## Arvcf, Splicing regulator ARVCF in Rattus norvegicus

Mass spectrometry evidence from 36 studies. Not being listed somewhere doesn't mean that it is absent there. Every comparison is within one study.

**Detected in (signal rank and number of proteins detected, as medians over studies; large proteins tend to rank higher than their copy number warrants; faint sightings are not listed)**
neurointermediate lobe of pituitary: #1000 of 7400 (2 studies, 800 to 1200)
submandibular gland: #1100 of 4700 (1 study)
ependymal cells: #570 of 1100 (1 study)
trigeminal ganglion: #1600 of 4800 (1 study)
cerebral cortex: #1600 of 3900 (1 study)
lateral septum: #1600 of 3800 (1 study)
liver: #2400 of 5900 (2 studies, 2300 to 2500)
cortical neurons: #2200 of 4700 (1 study)
INS-1 832/13 cells: #1800 of 3200 (1 study)
cultured neuronal cells: #2600 of 6300 (1 study)
heart primordium: #2800 of 7200 (1 study)
INS-1E cells: #3400 of 10000 (1 study)
kidney: #3100 of 7300 (3 studies, 2800 to 3900)
hippocampus: #2800 of 5600 (5 studies, 2400 to 4400)
primitive heart tube: #3100 of 7100 (1 study)
medial prefrontal cortex: #2500 of 4500 (1 study)
brain: #2300 of 3900 (3 studies, 1300 to 3700)
medial amygdala: #2600 of 4500 (1 study)
glomerulus: #3000 of 6200 (1 study)
heart: #3200 of 6400 (3 studies, 1900 to 3700)
kidney tubules: #3200 of 5900 (1 study)
frontal cortex: #3500 of 6700 (1 study)
atrial cardiomyocytes: #3000 of 4400 (1 study)
right ventricle: #3400 of 5300 (1 study)
right atrium: #3500 of 5700 (1 study)
spinal cord: #3900 of 6600 (3 studies, 2700 to 4100)
left atrium: #3600 of 5600 (1 study)
cardiomyocytes: #3600 of 5500 (1 study)

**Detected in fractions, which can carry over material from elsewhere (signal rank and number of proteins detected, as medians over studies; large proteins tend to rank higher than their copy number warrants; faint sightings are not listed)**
INS-1E cells, nucleus: #870 of 9300 (1 study)
cultured neuronal cells, culture medium: #780 of 2900 (1 study)

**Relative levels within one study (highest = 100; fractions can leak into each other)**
fractions of INS-1E cells: nucleus 100, whole 12, membranes 10, cytoplasm 2

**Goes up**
3 days of differentiation vs undifferentiated myoblasts — membrane-enriched fraction of rat L6 myoblast cell line differentiated into myotubes — 1.5-fold (n=3)
7-day myotubes vs undifferentiated myoblasts — membrane-enriched fraction of rat L6 myoblast cell line differentiated into myotubes — 1.9-fold (n=3)

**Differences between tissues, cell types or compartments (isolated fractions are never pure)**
cytoplasm vs total lysate — Rattus norvegicus INS-1E cells — 8.8-fold lower (n=3)
nucleus vs total lysate — Rattus norvegicus INS-1E cells — 8.2-fold higher (n=3)

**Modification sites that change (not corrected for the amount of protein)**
S204 phosphorylation (B4F7F3): aripiprazole vs untreated — differentiated rat L6 myotubes — 1.6-fold higher (n=4)